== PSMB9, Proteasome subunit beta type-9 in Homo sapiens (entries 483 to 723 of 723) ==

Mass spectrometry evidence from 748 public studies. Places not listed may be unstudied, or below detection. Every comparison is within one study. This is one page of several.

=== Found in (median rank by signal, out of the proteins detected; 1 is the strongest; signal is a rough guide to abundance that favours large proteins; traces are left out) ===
- hTERT RPE-1 cells; no. 4500 of 7800 (2 studies, 4100 to 4900)
- SNU-C5 cells (Homo sapiens with Escherichia coli); no. 4800 of 9100 (1 study)
- SNU-C5 cells; no. 4500 of 8000 (1 study)
- HAP1 cells; no. 4900 of 9000 (2 studies, 4100 to 5600)
- A549 cells (Homo sapiens with Simian adenovirus Y25 with Severe acute respiratory syndrome coronavirus 2); no. 4100 of 6400 (1 study)
- BT-474 cells; no. 4400 of 7300 (2 studies, 2800 to 6000)
- WM239A cells; no. 4400 of 7100 (1 study)
- A549-ACE2 cells; no. 3900 of 5700 (1 study)
- A375R cells; no. 3900 of 5600 (1 study)
- BLM cells; no. 4600 of 7700 (1 study)
- pancreatic islets; no. 4400 of 6900 (1 study)
- prefrontal cortex; no. 4900 of 8500 (1 study)
- MCF7 and T47D cells; no. 4600 of 7400 (1 study)
- organotypic epidermis; no. 4400 of 6700 (1 study)
- HCT116 cells; no. 4800 of 8000 (6 studies, 3900 to 7400)
- AsPC-1 cells; no. 4400 of 6700 (1 study)
- SH-SY5Y cells; no. 5000 of 8000 (2 studies, 4800 to 5300)
- blood outgrowth endothelial cells; no. 5200 of 8300 (1 study)
- JJN-3 cells; no. 5200 of 8400 (1 study)
- HEK293T cells; no. 5500 of 9100 (2 studies, 5400 to 5500)
- iPSC-derived retinal pigment epithelium; no. 5000 of 7600 (1 study)
- KM12 cells; no. 4700 of 6700 (1 study)
- SW620 cells; no. 5000 of 7300 (2 studies, 4600 to 5400)
- LS180 cells; no. 6100 of 11000 (1 study)
- KBM-7 cells; no. 5200 of 7500 (1 study)
- NCI-H929 cells; no. 5700 of 8500 (1 study)
- brain endothelial cells; no. 5800 of 8500 (1 study)
- HEK293 cells; no. 7100 of 11000 (1 study)

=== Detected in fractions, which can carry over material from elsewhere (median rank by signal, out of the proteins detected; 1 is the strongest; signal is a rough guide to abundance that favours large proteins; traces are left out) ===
- LS1034 cells, culture medium; no. 210 of 5700 (1 study)
- THP-1 cells, culture medium; no. 200 of 2000 (1 study)
- MT-2 cells, culture medium (Homo sapiens with human T-lymphotropic virus 1); no. 160 of 830 (1 study)
- ASC52telo cells, extracellular vesicles; no. 360 of 3700 (1 study)
- SW480 cells, culture medium; no. 420 of 5100 (1 study)
- endometrial tumor, extracellular vesicles; no. 190 of 900 (1 study)
- activated naive B cells, cytoplasm; no. 150 of 560 (1 study)
- monocyte-derived macrophages, culture medium; no. 210 of 930 (1 study)
- mesenchymal stromal cells, extracellular vesicles; no. 340 of 2200 (1 study)
- cingulate gyrus, sarkosyl-insoluble fraction; no. 250 of 1100 (1 study)
- blood serum, depleted of abundant proteins; no. 310 of 1200 (1 study)
- Jurkat cells, extracellular vesicles; no. 360 of 1600 (1 study)
- neutrophils, cytosol; no. 360 of 1500 (1 study)
- endothelial cells, extracellular vesicles; no. 310 of 1100 (1 study)
- 3D bone model, culture medium; no. 460 of 2300 (1 study)
- RL95-2 cells, extracellular vesicles; no. 380 of 1400 (1 study)
- BLaER1 cells, chromatin; no. 730 of 4800 (1 study)
- A549 cells, late endosomes (Homo sapiens with Influenza A virus); no. 1000 of 7200 (1 study)
- apoptotic bodies, extracellular vesicles; no. 630 of 2200 (1 study)
- vascular smooth muscle cells, extracellular vesicles; no. 850 of 3900 (1 study)
- nasal epithelial cells, mucus; no. 920 of 4000 (1 study)
- angular gyrus, sarkosyl-insoluble fraction; no. 1300 of 7500 (1 study)
- lung cancer cell lines, culture medium; no. 1000 of 4100 (1 study)
- MDA-MB-231 cells, cytosol; no. 1100 of 4200 (1 study)
- colorectal cancer cell lines, culture medium; no. 1100 of 4100 (1 study)
- cancer-associated fibroblasts, culture medium; no. 1100 of 4100 (1 study)
- foreskin fibroblasts, nucleus; no. 1300 of 4500 (1 study)
- A549 cells, early endosomes (Homo sapiens with Influenza A virus); no. 1700 of 7400 (1 study)
- engineered vascular tissue, soluble extract; no. 1800 of 8100 (1 study)

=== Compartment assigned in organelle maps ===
- cytosol; NCI-H1975 cells, NCI-H727 cells, THP-1 cells, HaCaT cells
- proteasome; CFBE41o- cells, A549 cells

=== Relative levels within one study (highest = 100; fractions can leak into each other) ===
- haematopoietic and lymphoid cancer cell lines 100, upper aerodigestive tract cancer cell lines 62, kidney cancer cell lines 53, central nervous system cancer cell lines 52, down to prostate cancer cell lines 11
- HCC70 cells 100, HCC1937 cells 85, HCC1954 cells 76, HCC1187 cells 72, down to MCF7 cells 27
- HCC38 cells 100, BT-20 cells 100, MDA-MB-157 cells 86, SUM149PT cells 86, down to MCF7 cells 26
- MDA-MB-231 cells 100, HCC1937 cells 69, MDA-MB-468 cells 65, SUM185PE cells 40, down to MDA-MB-453 cells 28
- MM1 cells 100, SET-2 cells 72, SD-1 cells 63, KG-1a cells 56, down to Kasumi-1 cells 2
- RPMI-7951 cells 100, SH-4 cells 53, G-361 cells 45, SK-MEL-3 cells 45, down to SK-MEL-1 cells 8
- COG-LL-356h cells 100, TALL-104 cells 91, RPMI-8402 cells 73, SUP-B15 cells 71, down to MOLT-13 cells 30
- SU.86.86 cells 100, KYSE-270 cells 83, TT cells 12, COR-L24 cells 6
- Jurkat cells 100, SK-N-AS cells 43, CAL-33 cells 37, HEK293T cells 14
- stromal vascular fraction 100, white adipose tissue 42, adipocytes 18
- SNU-387 cells 100, HLF cells 18, HLE cells 14, PH5CH hepatocytes 10, down to SNU-182 cells 1
- NCI-H2030 cells 100, Jurkat cells 63, A431 cells 50, NCI-H1975 cells 42, down to MCF7 cells 1
- lung cancer cell lines culture medium 100, colorectal cancer cell lines culture medium 86, cancer-associated fibroblasts culture medium 85, pancreatic cancer cell lines culture medium 53
- SW1990 cells 100, Panc 10.05 cells 99, AsPC-1 cells 19, PANC-1 cells 15, down to HPAC cells 6
- SNU-387 cells 100, PH5CH-LTm cells 20, HLF cells 18, PH5CM-LTb1 cells 18, down to SNU-182 cells 1
- NCI-H1975 cells culture medium 100, NCI-H23 cells culture medium 80, NCI-H1437 cells culture medium 17
- GIN28 cells membranes 100, GIN8 cells membranes 50
- A2780 cells 100, JHOC-5 cells 60, CaOV3 cells 46, SK-OV-3 cells 32, down to OVSAHO cells 28
- gastric tumor tissue immune cells 100, gastric tumor tissue 55, gastric tumor stroma 48
- NOMO-1 cells 100, MOLM-16 cells 11
- MDA-MB-231 cells 100, BT-549 cells 26, MCF10A cells 12
- fractions of MDA-MB-231 cells: motile vesicles 100, large extracellular vesicles 79, blebbisomes 78, small extracellular vesicles 23

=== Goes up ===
- A922500 (DGAT1 inhibitor, 72 h) vs untreated, in human A375 melanoma cells: 1.5× (n=3)
- actinomycin D + nutlin-3a vs untreated, in human A549 lung carcinoma cells (lysate): 2.2× (n=3)
- IFNα (500 U/ml, 16 h) vs no IFNα, in V5-EGFP expressing cells, in human A549 cells expressing doxycycline-induced V5-tagged proteins: 7.1× (n=3)
- influenza A virus infection (18 h) vs mock, in human A549 cells: 1.7× (n=3)
- wild-type IFN-beta 10x vs mock, in human A549 lung epithelial cells carrying an ISG15-promoter Renilla reporter (AIR cells): 5.1× (n=3)
- IFN-beta deltaS13 1x vs mock, in human A549 lung epithelial cells carrying an ISG15-promoter Renilla reporter (AIR cells): 4× (n=3)
- IFN-beta deltaS13 10x vs mock, in human A549 lung epithelial cells carrying an ISG15-promoter Renilla reporter (AIR cells): 6.9× (n=3)
- IFN-beta deltaS13 vs wild-type IFN-beta, both at 1x dose, in human A549 lung epithelial cells carrying an ISG15-promoter Renilla reporter (AIR cells): 2.9× (n=3)
- SARS-CoV-2 infection (24 h) vs uninfected, in human A549-ACE2 cells: 1.3× (n=2)
- shRPL3 with RPL3L expression vs parental RPL3-expressing cells, both with doxycycline for 8 days, in human AC16 cardiomyocyte cell line cells: 1.5× (n=3)
- nsp15 H235A EndoU mutant vs wild-type SARS-CoV-2 (72 h), in human stem cell-derived lung alveolar type II epithelial cells: 4× (n=3)
- nsp15 K290A EndoU mutant vs wild-type SARS-CoV-2 (72 h), in human stem cell-derived lung alveolar type II epithelial cells: 5.1× (n=3)
- term vs second trimester gestation, in extracellular vesicles isolated from human amniotic fluid: 4.2× (n=6)
- Crohn's disease affected area vs control, in ascending colon biopsies from pediatric patients: 2.6× (n=32)
- ulcerative colitis affected area vs control, in ascending colon biopsies from pediatric patients: 2× (n=30)
- interferon gamma vs untreated, in human blood outgrowth endothelial cells grown in culture: 9.5× (n=3)
- c9+FTLD-TDP vs healthy control, in brain tissue from human donors: 1.7× (n=10)
- interferon gamma vs untreated, in cultured human brain endothelial cells: 21× (n=3)
- BT-549 triple-negative breast cancer cells vs non-tumorigenic MCF-10A cells, in human BT-549 breast cancer cells vs human MCF-10A breast epithelial cells: 2.3× (n=9)
- TNFa-mix vs untreated, in human Caco-2 cells: 8× (n=6)
- SARS-CoV-2 infection (24 h) vs mock, in human Calu-3 cells: 1.9× (n=3)
- ancestral SARS-CoV-2 (3 days) vs UV-inactivated ancestral virus, in human Calu-3 lung adenocarcinoma cells: 1.5× (n=3)
- ancestral SARS-CoV-2 (3 days) vs not infected, in human Calu-3 lung adenocarcinoma cells: 1.6× (n=3)
- alpha variant SARS-CoV-2 (3 days) vs not infected, in human Calu-3 lung adenocarcinoma cells: 1.4× (n=3)
- ancestral SARS-CoV-2 (7 days) vs UV-inactivated ancestral virus, in human Calu-3 lung adenocarcinoma cells: 1.5× (n=3); this study has 2 more such comparisons
- hESC-macrophage engraftment vs no macrophages, day 14, in engineered cardiac microtissues from human embryonic stem cell-derived cardiomyocytes and fibroblasts: 1.9× (n=9)
- TWS119 (7 µmol/L) vs DMSO, in chronically stimulated human primary CD8+ T cells expanded in culture: 1.6× (n=3)
- primary colorectal cancer tumour vs normal colon tissue, in formalin-fixed paraffin-embedded tissue from colorectal cancer patients: 1.8× (n=16)
- inflamed Crohn's disease vs non-IBD control, in colon mucosa from surgical resections of humans: 2.4× (n=8)
- interferon gamma (600 ng/ml, 48 h) vs DMSO vehicle control, in colorectal cancer patient-derived organoid cells expanded in culture: 9.6× (n=3)
- leader vs follower subpopulation, in conditioned medium of human H1299 leader subpopulation cells vs conditioned medium of human H1299 follower subpopulation cells: 3.1× (n=4)
- active eosinophilic esophagitis vs controls without active disease, in esophageal biopsies from people: 2.4× (n=15)
- neoplastic parenchyma vs histologically healthy acinar parenchyma, in microdissected parenchymal regions of pancreas from pancreatic ductal adenocarcinoma patients: 2.9× (n=9)
- Alzheimer's disease (Braak 4-6) vs non-demented controls (Braak 0-3), in frontal cortex tissue homogenates from human donors: 1.6× (n=30)
- USP18 knockout vs wild type, both treated with IFN, in human HAP1 cells: 10× (n=3)
- IFNγ vs untreated, in human HAP1 wild-type cells: 7.6× (n=3)
- IFNγ vs untreated, in TAP2 knockout cells, in human HAP1 TAP2 knockout cells: 8.6× (n=3)
- auxin-induced UPF1 depletion (24 h) vs DMSO, in human HCT116 cells with auxin-inducible degron-tagged UPF1: 1.5× (n=4)
- chronic heat stress 39 °C for 4 days vs 37 °C, Hsp90β knockout, in human HEK293T cells: 1.8× (n=3)
- HCMV infection (48 h) vs mock, in wild-type cells, in human HFF-1 foreskin fibroblasts: 3.2× (n=4)
- HCMV infection (72 h) vs mock, in wild-type cells, in human HFF-1 foreskin fibroblasts: 2× (n=4)
- HCMV infection (48 h) vs mock, in ZAP knockout cells, in human HFF-1 foreskin fibroblasts: 3.8× (n=4)
- HCMV infection (72 h) vs mock, in ZAP knockout cells, in human HFF-1 foreskin fibroblasts: 2.7× (n=4)
- venetoclax-azacitidine resistant subline vs parental, in human HL-60 acute myeloid leukemia cells: 2× (n=4)
- sodium butyrate (0.5 mM, 5 days) vs undifferentiated, in human HL-60 clone 15 cells: 2.6× (n=4)
- sodium butyrate plus IL-5 (5 days) vs undifferentiated, in human HL-60 clone 15 cells: 2.4× (n=4)
- interferon gamma vs untreated, in cultured human umbilical vein endothelial cells: 13× (n=3)
- replicative senescent vs proliferative, both ATP-supplemented, in NP-40-insoluble fraction of human IMR90 lung fibroblasts: 1.7× (n=4)
- replicative senescent vs proliferative, both ATP-supplemented, in NP-40-soluble fraction of human IMR90 lung fibroblasts: 1.6× (n=4)
- replicative senescence vs proliferative cells, in human IMR90 lung fibroblasts: 1.8× (n=4)
- replicative senescence vs proliferative, in human IMR90 lung fibroblasts: 1.6× (n=4)
- replicative senescence vs proliferative, both treated with 8 uM Bortezomib for 4 h, in human IMR90 lung fibroblasts: 1.6× (n=4)
- aneurysm tissue without thrombus vs control aorta, in infrarenal abdominal aorta tissue from human adults: 5.1× (n=5)
- Crohn's disease vs healthy control, in intestinal biopsies (ileum or colon) from newly diagnosed, treatment-naive patients and healthy controls: 1.6× (n=67)
- TNFα and IL-1β stimulation (14 days) vs unstimulated, in small extracellular vesicles from the supernatant of human iPSC-derived astrocytes: 6.2× (n=5)
- passage 0 vs day 17 of differentiation, in human induced pluripotent stem cells differentiated into keratinocytes in culture: 3.4× (n=5)
- IFNγ plus LPS (48 h) vs untreated, in macrophages differentiated from human induced pluripotent stem cells: 12× (n=3)
- CTL019 CAR-T cells (3 days) vs no CAR-T cells, non-targeting control, in human JeKo-1 mantle cell lymphoma cells with CRISPR activation: 2.3× (n=3)
- polyomavirus BK nephropathy vs stable graft function control, in formalin-fixed paraffin-embedded kidney transplant biopsies from patients: quantified only in BK nephropathy (n=5, technical repeats)
- lymphocyte-rich hepatocellular carcinoma vs adjacent normal tissue, in formalin-fixed paraffin-embedded liver tissue from patients with hepatocellular carcinoma: 1.7× (n=13)
- interferon gamma vs untreated, in cultured human liver endothelial cells: 7.1× (n=3)
- tamoxifen-resistant (TAMR) vs parental, both serum-starved and unstimulated, in human MCF7 breast cancer cells: 2.5× (n=3)
- tamoxifen-resistant (TAMR) cells with 4-hydroxytamoxifen vs parental cells in normal medium, in human MCF7 breast cancer cells: 2.7× (n=3)
- cisplatin-resistant vs cisplatin-sensitive, in human MDA-MB-231 triple-negative breast cancer cells: 2.3× (n=3)
- palbociclib (7 days) vs DMSO, in serum-containing medium, in human MDA-MB-231 breast cancer cells: 1.8× (n=2)
- palbociclib (7 days) vs DMSO, serum-free medium for the last 24 h, in human MDA-MB-231 breast cancer cells: 1.6× (n=3)
- palbociclib (7 days) vs DMSO, in serum-free culture medium of human MDA-MB-231 breast cancer cells: 1.6× (n=3)
- MDA-MB-231 triple-negative breast cancer cells vs non-tumorigenic MCF-10A cells, in human MDA-MB-231 breast cancer cells vs human MCF-10A breast epithelial cells: 8.3× (n=9)
- radioresistant vs parental (radiosensitive), in human MDA-MB-231 triple-negative breast cancer cells: 3.8× (n=3)
- cytokine treatment vs untreated, in human melanoma cells (total cell lysate): 3.5× (n=3)
- formalin-fixed paraffin-embedded vs fresh frozen preservation, in WHO grade I meningioma tumour tissue from patients: 3.7× (n=8)
- doxycycline-induced EWSR1-FLI1 knockdown vs untreated, in human MHH-ES-1 Ewing sarcoma cells with doxycycline-inducible EWSR1-FLI1 shRNA: 2.8× (n=3)
- 100 nM crenolanib vs DMSO control, in extracellular vesicles secreted by human MOLM-14 acute myeloid leukemia cells: 1.5× (n=3)
- 10 nM crenolanib plus 50 nM HPI-1 vs DMSO control, in extracellular vesicles secreted by human MOLM-14 acute myeloid leukemia cells: 1.6× (n=3)
- M1 polarization (LPS + IFN-gamma) vs M2 polarization (IL-4 + IL-13), in in vitro polarized macrophages derived from blood monocytes of healthy donors: 1.7× (n=3)
- IFN-γ (24 h) vs no IFN-γ, both with negative control siRNA, in human NCI-H1944 lung adenocarcinoma cells: 1.9× (n=3)
- IFN-γ (48 h) vs no IFN-γ, both with negative control siRNA, in human NCI-H1944 lung adenocarcinoma cells: 2.1× (n=3)
- IFN-γ (24 h) vs no IFN-γ, both with PTP4A1 siRNA, in human NCI-H1944 lung adenocarcinoma cells: 2× (n=3)
- IFN-γ (48 h) vs no IFN-γ, both with PTP4A1 siRNA, in human NCI-H1944 lung adenocarcinoma cells: 2.3× (n=3)
- RMC-7977 (24 h) vs DMSO, in human PANC-1 pancreatic cancer cells: 1.7× (n=3)
- RMC-7977 (168 h) vs DMSO, in human PANC-1 pancreatic cancer cells: 2.4× (n=3)
- acinar cell carcinoma vs normal, in formalin-fixed paraffin-embedded pancreas tissue from people: 3.5× (n=9)
- pancreatic ductal adenocarcinoma vs normal, in formalin-fixed paraffin-embedded pancreas tissue from people: 3.2× (n=9)
- sotorasib (3 days) vs DMSO, in human pancreatic ductal adenocarcinoma cells: 1.7× (n=3)
- sotorasib (5 days) vs DMSO, in human pancreatic ductal adenocarcinoma cells: 1.9× (n=3)
- 500 nM brequinar (7 days) vs DMSO, in human PaTu-8902 pancreatic cancer cells: 2.9× (n=3)
- 5 uM brequinar (7 days) vs DMSO, in human PaTu-8902 pancreatic cancer cells: 4× (n=3)
- long-term zinc treatment vs untreated, in human PC-3 prostate cancer cells: 9.7× (n=3)
- signet ring carcinoma cells vs non-cancerous epithelial cells, in laser-microdissected cells from formalin-fixed prostate tissue of a patient with signet ring cell carcinoma: 3.6× (n=3)
- day 8 vs day 0 of neuronal induction, 2D culture, in human ReNcell neural stem cells differentiated into neurons: 1.3× (n=2)
- day 18 vs day 0 of neuronal induction, 2D culture, in human ReNcell neural stem cells differentiated into neurons: 1.6× (n=2)
- palbociclib alone (enlarged) vs palbociclib plus Torin1 for 6 days, in human RPE1 cells arrested in G1 with palbociclib: 1.4× (n=3)
- 10 µM TBBPA vs DMSO (8 days), in in vitro differentiated human SGBS adipocytes: 3.2× (n=4)
- 10 µM TCBPA vs DMSO (8 days), in in vitro differentiated human SGBS adipocytes: 2× (n=4)
- differentiation for 10 days vs undifferentiated, wild type, in human SH-SY5Y neuroblastoma cells: 4.1× (n=3)
- 3D culture vs 2D culture, in human SK-HEP-1 hepatocellular carcinoma cells: 1.6× (n=4)
- 2 days after wounding vs 1 day after wounding, in full-thickness skin biopsies from leg wounds of healthy older adults: 1.4× (n=14)
- abrocitinib 4 weeks vs before treatment, lesional skin, in skin tape strips from adults with moderate-to-severe atopic dermatitis, abrocitinib arm: 1.5× (n=11)
- IFNγ priming vs no priming, both infected with EPEC-0 for 2 h, in human SNU-C5 colorectal cancer cells: 4× (n=2)
- IFNγ priming vs no priming, both infected with EPEC-1 for 2 h, in human SNU-C5 colorectal cancer cells: 3.6× (n=2)
- Sjögren's syndrome dry eye vs healthy subjects, in tear fluid collected on Schirmer strips from human adults: 2× (n=6)
- early-onset Alzheimer's disease vs age-matched cognitively unimpaired younger controls, in post-mortem middle temporal lobe grey matter from human donors: 1.6× (n=11)
- Sertoli cell only syndrome vs obstructive azoospermia with normal spermatogenesis, in formalin-fixed paraffin-embedded testis biopsies from men with azoospermia: 1.5× (n=9)
- MVA infection (4 h) vs mock-infected (4 h), in PMA-differentiated human THP-1 macrophages: 1.6× (n=2)
- MVA infection (12 h) vs mock-infected (12 h), in PMA-differentiated human THP-1 macrophages: 2.2× (n=2)
- MVA infection with cytosine arabinoside (12 h) vs mock-infected (12 h), in PMA-differentiated human THP-1 macrophages: 2.2× (n=2)
- heat-inactivated MVA (12 h) vs mock-infected (12 h), in PMA-differentiated human THP-1 macrophages: 1.9× (n=2)
- tRNALeu(TAA) transfection vs no tRNA, both with 100 nM camptothecin, in human TOV-112D ovarian cancer cells treated with transfection reagent: 5.1× (n=3)
- IFN-γ (24 h) vs untreated control at 24 h, in human U-2 OS osteosarcoma cells: 3.4× (n=3)

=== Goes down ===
- 22Rv1 prostate cancer cells vs benign RWPE-1 cells, both in MEM, in human 22Rv1 prostate cancer cells vs human RWPE-1 benign prostate epithelial cells: 14× (n=3)
- adipogenic differentiation (14 days) vs undifferentiated, in human bone marrow-derived mesenchymal stromal cells expanded in culture: 3.4× (n=5)
- high-grade (degraded) vs low-grade (intact) cartilage from the same patients, in chondrocytes freshly isolated from knee cartilage of people with osteoarthritis: 1.4× (n=68)
- STM METTL3 inhibitor vs DMSO, in secreted proteins in conditioned medium of cultured human cells: 2.7× (n=4)
- rosiglitazone vs solvent control, in adipocytes differentiated in culture from stromal vascular fraction cells of human subcutaneous adipose tissue: 2.3× (n=7)
- TM9SF2 knockdown vs non-targeting shRNA control, in human H460 lung cancer cells: 1.6× (n=3)
- chronic heat stress 39 °C for 1 day vs 37 °C, wild type, in human HEK293T cells: 1.6× (n=3)
- serum-free substitute vs fetal bovine serum at seeding, 1 week culture, in 3D spheroids of primary human hepatocytes: 1.8× (n=4)
- serum-free substitute vs fetal bovine serum at seeding, 3 weeks culture, in 3D spheroids of primary human hepatocytes: 1.5× (n=4)
- day 2 vs day 0 of neuronal differentiation, in H9 human embryonic stem cells differentiating into induced neurons by NGN2 induction: 1.6× (n=2)
- day 4 vs day 0 of neuronal differentiation, in H9 human embryonic stem cells differentiating into induced neurons by NGN2 induction: 1.9× (n=2)
- day 6 vs day 0 of neuronal differentiation, in H9 human embryonic stem cells differentiating into induced neurons by NGN2 induction: 2.4× (n=2)
- day 8 vs day 0 of neuronal differentiation, in H9 human embryonic stem cells differentiating into induced neurons by NGN2 induction: 3× (n=2); this study has 2 more such comparisons
- iPSC 201B7 vs parental dermal fibroblasts, in human induced pluripotent stem cells 201B7 vs human dermal fibroblasts HDF1388 in culture: 19× (n=3)
- imatinib-resistant ImR vs parental K562, both drug-free, in human K562 chronic myeloid leukemia cells and their imatinib-resistant derivative ImR: 1.6× (n=4)
- LNCaP prostate cancer cells vs benign RWPE-1 cells, both in MEM, in human LNCaP prostate cancer cells vs human RWPE-1 benign prostate epithelial cells: 5.3× (n=3)
- M2a vs M1 polarization, both in 2D culture, in human macrophages cultured on type I collagen: 3.8× (n=2)
- long-term estrogen-deprived (LTED) vs parental, both serum-starved and unstimulated, in human MCF7 breast cancer cells: quantified only in parental 0 min (n=3)
- doxycycline-induced CDS2 knockout vs DMSO vehicle, in human OMM2.5 uveal melanoma cells expressing Cas9 with a doxycycline-inducible CDS2 sgRNA: 1.4× (n=3)
- STAU1 knockdown vs control, in human RD embryonal rhabdomyosarcoma cells: 2.8× (n=3)
- synovial sarcoma vs undifferentiated pleomorphic sarcoma, in formalin-fixed paraffin-embedded soft tissue sarcoma tumours from patients: 2.1× (n=8)
- ELX/TEZ/IVA treatment vs baseline before treatment, in sputum of people with cystic fibrosis: 1.6× (n=23)
- MZ1-resistant vs parental, in human SUM159 breast cancer cells: 1.6× (n=4)
- SW620 vs SW480 cells, in human SW620 colorectal adenocarcinoma cells vs human SW480 colorectal adenocarcinoma cells: 1.3× (n=3)
- TBXT-inhibiting DARPin D4 vs control DARPin E3_5, both with non-targeting sgRNA, in human UM-Chor1 chordoma cells expressing Cas9: 1.9× (n=3)
- TBXT-inhibiting DARPin D4 vs control DARPin E3_5, both with IGFBP3 knockout, in human UM-Chor1 chordoma cells expressing Cas9: 1.6× (n=3)

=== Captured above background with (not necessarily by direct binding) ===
- PSMB4-tagged pull-down vs untagged wild-type control, not crosslinked, in streptavidin pull-downs from human HCT116 cells: quantified only in PSMB4 tag (n=3)
- RPN11-tag pull-down vs untagged wild-type control, both crosslinked, in streptavidin pull-downs from human HCT116 cells: quantified only in RPN11 bait (n=2)
- RPN11-biotin pull-down vs untagged wild-type control, not crosslinked, in streptavidin pull-downs from human HCT116 cells: quantified only in RPN11 bait (n=2)
- RPN1-biotin pull-down vs untagged wild-type control, not cross-linked, in streptavidin pull-downs from human HCT116 cells: quantified only in RPN1 tag (n=2)
- biotin-tagged PSMB4 pull-down vs untagged wild-type control, both crosslinked, in streptavidin pull-downs from in situ SDA-photo-crosslinked human HCT116 cells: quantified only in PSMB4 tagged (n=3)
- Flag-Tet2CD pull-down vs empty vector pull-down, in anti-FLAG pull-downs from human SW480 colon cancer cells: quantified only in SW480 Tet2CD (n=3, technical repeats)

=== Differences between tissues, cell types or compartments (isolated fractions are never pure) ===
- late vs early endosomes, infected without amphotericin B, in Homo sapiens A549 cells: 2.1× higher (n=3)
- primary adipocytes vs stromal vascular fraction, in Homo sapiens: 5.6× lower (n=7)
- nucleus vs cytosol, resting cells, in Homo sapiens CD4+ T cells: 2.2× lower (n=3)
- membrane/organelle fraction vs cytosol, resting cells, in Homo sapiens CD4+ T cells: 1.5× lower (n=3)
- exomeres vs extracellular vesicle pellet, 3D culture, in conditioned medium of human DiFi colorectal cancer cells: 4.3× higher (n=3)
- epithelium overlying fibroblastic foci vs IPF alveoli, in laser-capture microdissected formalin-fixed lung tissue from humans: 1.6× lower (n=11)
- fibroblastic foci vs IPF alveoli, in laser-capture microdissected formalin-fixed lung tissue from humans: 3× lower (n=12)
- nuclear vs cytoplasmic fraction, mock-infected, in Homo sapiens foreskin fibroblasts: 1.7× higher (n=3)
- immortalized HCMEC/D3 cells vs primary HBMVEC, in Homo sapiens: 2.3× higher (n=3)
- HepG2 cells vs PH5CH hepatocytes, in Homo sapiens: 5.9× lower (n=3)
- KURAMOCHI vs OVSAHO cells, in Homo sapiens: quantified only in OVSAHO (n=6)
- KURAMOCHI vs CAOV3 cells, in Homo sapiens: quantified only in CAOV3 (n=6)
- MoVes vs small EVs, in extracellular vesicles from human MDA-MB-231 breast cancer cells: 4.5× higher (n=3)
- SCC-25 cells vs HSC-6 cells, in Homo sapiens: quantified only in SCC-25 (n=3)
- skull vs pelvis, in Homo sapiens: 1.5× lower (n=15)
- subacromial bursa vs supraspinatus tendon, in Homo sapiens: 2.5× higher (n=7)
- fibroblast-like synoviocytes vs mesenchymal stromal cells, in Homo sapiens: 2.5× higher (n=5)
- extruded nanovesicles vs whole cell lysate, in Homo sapiens trophectoderm stem cells: 6.5× lower (n=5)
- whole adipose tissue vs stromal vascular fraction, in Homo sapiens: 2.3× lower (n=7)